PBI2, Protease B inhibitor 2, Saccharomyces cerevisiae

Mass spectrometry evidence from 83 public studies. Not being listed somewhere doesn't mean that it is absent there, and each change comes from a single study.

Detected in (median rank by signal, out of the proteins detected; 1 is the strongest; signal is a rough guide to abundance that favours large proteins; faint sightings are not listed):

colonies | rank 14 of 2500 (1 study)
meiotic cells | rank 160 of 2600 (1 study)
cultured cells | rank 530 of 3000 (72 studies, middle half 230 to 960)
yeast bread (Triticum aestivum with Saccharomyces cerevisiae) | rank 710 of 1400 (1 study)

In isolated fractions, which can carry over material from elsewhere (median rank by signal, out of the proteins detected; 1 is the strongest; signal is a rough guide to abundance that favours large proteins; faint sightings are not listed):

cultured cells, mitochondria | rank 240 of 3300 (2 studies, 220 to 270)
cultured cells, cytosol | rank 390 of 2600 (1 study)

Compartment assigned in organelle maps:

cytosol | yeast cells

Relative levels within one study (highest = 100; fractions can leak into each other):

fractions of cultured cells: whole 100, crude membranes 39, carbonate-washed membranes 21, ER membranes, Rtn1 immunoisolation 7
fractions of cultured cells: cytosol 100, 1,000 g pellet 31, 3,000 g pellet 29, 6,000 g pellet 26, down to 78,000 g pellet 6

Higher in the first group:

Saccharomyces cerevisiae cells; stationary phase vs logarithmic phase, both in YPD medium: 10x (n=2)
wild-type Saccharomyces cerevisiae cells grown in SCD medium; tunicamycin (4 h) vs untreated: 6.9x (n=4)
wild-type Saccharomyces cerevisiae cells grown in SCD medium; tunicamycin (2 h) vs untreated: 1.6x (n=4)
wild-type Saccharomyces cerevisiae cells grown in SCD medium; rpn4 deletion vs wild type, both untreated: 2.8x (n=4)
wild-type Saccharomyces cerevisiae cells grown in SCD medium; tunicamycin (4 h) vs untreated, in rpn4 deletion cells: 2.9x (n=4)
Saccharomyces cerevisiae chemostat cultures at dilution rate 0.2 per hour; nitrogen limitation (C/N 30) vs carbon limitation: 1.9x (n=2)
Saccharomyces cerevisiae chemostat cultures at dilution rate 0.2 per hour; nitrogen limitation (C/N 50) vs carbon limitation: 2.2x (n=2)
Saccharomyces cerevisiae chemostat cultures at dilution rate 0.2 per hour; nitrogen limitation (C/N 115) vs carbon limitation: 2.1x (n=2)
Saccharomyces cerevisiae cells grown in synthetic complete glucose medium; ups1Δ vs wild type: 2.8x (n=4)
Saccharomyces cerevisiae cells; 42 °C for 60 min vs 25 °C, Hsf1-depleted Msn2/4-deleted cells: 2.3x (n=3)
Saccharomyces cerevisiae cells; 37 °C for 60 min vs 25 °C, Hsf1-depleted Msn2/4-deleted cells: 5.1x (n=3)
formaldehyde cross-linked total lysate (low-speed clarified) of Saccharomyces cerevisiae cells expressing Myc-tagged Tpk3; heat stress (39 C) vs unstressed: 2x (n=3)
Saccharomyces cerevisiae BY4741 cells; 2 h glycerol at 37°C vs glucose, wild type: 3.1x (n=4)
clarified lysate of Saccharomyces cerevisiae BY4742 cells from log-phase culture; desiccated and rehydrated soluble fraction vs total lysate: 2.2x (n=3)
whole-cell homogenate of Saccharomyces cerevisiae (strain SSY122) cells grown in SCD medium; 8 mM DTT (2 h) vs untreated: 2.4x (n=3)
whole-cell homogenate of Saccharomyces cerevisiae (strain SSY122) cells grown in SCD medium; 2 ug/ml tunicamycin (3 h) vs untreated: 4x (n=3)
Saccharomyces cerevisiae cells; ethanol vs glucose as carbon source, wild type: 11x (n=4)
baker's yeast cells; FAS2 promoter and 5' UTR swap vs wild type: 1.8x (n=4)
haploid Saccharomyces cerevisiae cells grown in SCD medium; prior heat shock vs no heat shock, 1 h glucose starvation: 2.1x (n=4)
haploid Saccharomyces cerevisiae cells grown in SCD medium; prior heat shock vs no heat shock, 20 h glucose starvation: 2.4x (n=4)
haploid Saccharomyces cerevisiae cells grown in SCD medium; prior heat shock vs no heat shock, 1 h glucose starvation with antimycin A: 1.7x (n=4)

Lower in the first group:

Saccharomyces cerevisiae cells; Hsf1 depletion with Msn2/Msn4 deletion vs wild type, at 42 °C for 60 min: 2.6x (n=3)
Saccharomyces cerevisiae cells; 2 h recovery vs YPE growth, wild type: 2.2x (n=3)
Saccharomyces cerevisiae whole-cell lysates from liquid culture; Cdc48 C115S mutant vs wild type, at 24 h of growth: 4.3x (n=4)
Saccharomyces cerevisiae W303-derived yeast cells; pho81 deletion vs wild type, both under phosphate starvation: 2.3x (n=3)
Saccharomyces cerevisiae W303-derived yeast cells; atg13 pho81 double deletion vs wild type, both under phosphate starvation: 2.4x (n=3)
Saccharomyces cerevisiae W303-derived yeast cells; atg13 deletion vs wild type, both under nitrogen starvation: 3.3x (n=3)
Saccharomyces cerevisiae W303-derived yeast cells; atg13 pho81 double deletion vs wild type, both under nitrogen starvation: 3.3x (n=3)

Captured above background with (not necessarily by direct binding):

streptavidin pull-downs of desthiobiotin-labeled proteins from Saccharomyces cerevisiae cells; DestniID-Odc1 proximity labeling vs empty-vector control: quantified only in DestniID-Odc1 (n=3)

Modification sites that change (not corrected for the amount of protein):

T2 phosphorylation (P0CT04): Saccharomyces cerevisiae cells grown in SD medium; 8 days of starvation vs exponential growth, both untreated: quantified only in day 8 untreated (n=3)
T2 phosphorylation (P0CT04): Saccharomyces cerevisiae BY4741 cells; starvation vs exponential growth: 2.3x lower (n=2)
T74 phosphorylation (P0CT04): Saccharomyces cerevisiae cells grown in SD medium; 8 days of starvation vs exponential growth, both untreated: 820x higher (n=3)
T74 phosphorylation (P0CT04): Saccharomyces cerevisiae cells grown in SD medium; heat shock vs exponential growth, both untreated: 13x higher (n=3)
T74 phosphorylation (P0CT04): Saccharomyces cerevisiae BY4741 cells; starvation vs exponential growth: 46x higher (n=2)